Il10ra Interleukin-10 receptor subunit alpha in Mus musculus

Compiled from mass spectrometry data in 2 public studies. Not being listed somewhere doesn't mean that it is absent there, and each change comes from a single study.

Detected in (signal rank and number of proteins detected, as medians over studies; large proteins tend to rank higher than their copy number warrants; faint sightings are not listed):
urine | rank 860 of 2000 (1 study)

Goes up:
IL-4 vs untreated — cultured primary mouse mast cells — quantified only in IL-4 (n=4)
IgE and IL-4 vs untreated — cultured primary mouse mast cells — quantified only in IgE + IL-4 (n=4)
IL-4 and IL-33 vs untreated — cultured primary mouse mast cells — quantified only in IL-4 + IL-33 (n=4)
IgE, IL-4 and IL-33 vs untreated — cultured primary mouse mast cells — quantified only in IgE + IL-4 + IL-33 (n=4)

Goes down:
proximal tubule megalin deletion vs Cre-negative control, before cardiac arrest and CPR — 24 h urine collections from adult LRP2(fl/fl);apoE-Cre mice — 4.1x (n=2)